## PPIL1, Peptidyl-prolyl cis-trans isomerase-like 1, Bos taurus

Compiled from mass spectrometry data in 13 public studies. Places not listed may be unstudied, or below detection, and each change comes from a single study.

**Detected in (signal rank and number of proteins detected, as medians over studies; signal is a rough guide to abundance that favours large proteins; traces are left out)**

MDBK cells; no. 790 of 3100 (1 study)
MDBK cells (Bos taurus with Caprine alphaherpesvirus 1); no. 880 of 3100 (1 study)
submandibular gland; no. 970 of 3100 (1 study)
vitreous humor; no. 650 of 1200 (1 study)
soft palate epithelial cells (Bos taurus with Foot-and-mouth disease virus); no. 1100 of 2400 (1 study)
testis; no. 1500 of 4400 (1 study)
kidney; no. 1900 of 5200 (1 study)
sperm; no. 1500 of 2500 (1 study)
arcuate nucleus; no. 2000 of 4300 (1 study)
granulosa cells; no. 2000 of 4100 (1 study)
myoblasts; no. 2600 of 4800 (1 study)
anterior pituitary; no. 2400 of 3800 (1 study)

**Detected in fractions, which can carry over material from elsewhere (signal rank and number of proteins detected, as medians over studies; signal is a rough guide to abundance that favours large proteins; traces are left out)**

endometrium, decellularized extracellular matrix; no. 220 of 1900 (1 study)
oviduct, decellularized extracellular matrix; no. 320 of 2500 (1 study)
ovarian cortex, decellularized extracellular matrix; no. 460 of 1900 (1 study)
ovarian medulla, decellularized extracellular matrix; no. 540 of 2200 (1 study)

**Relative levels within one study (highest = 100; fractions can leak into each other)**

endometrium decellularized extracellular matrix 100, oviduct decellularized extracellular matrix 71, ovarian cortex decellularized extracellular matrix 50, ovarian medulla decellularized extracellular matrix 36

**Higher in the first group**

heat inactivation after EV depletion vs no heat inactivation — small extracellular vesicles isolated by ultracentrifugation from foetal bovine serum — 2x (n=3)
conventional differentiation medium vs undifferentiated myoblasts in myoblast medium — primary bovine myoblast lines derived from skeletal muscle and expanded in culture — 1.5x (n=2)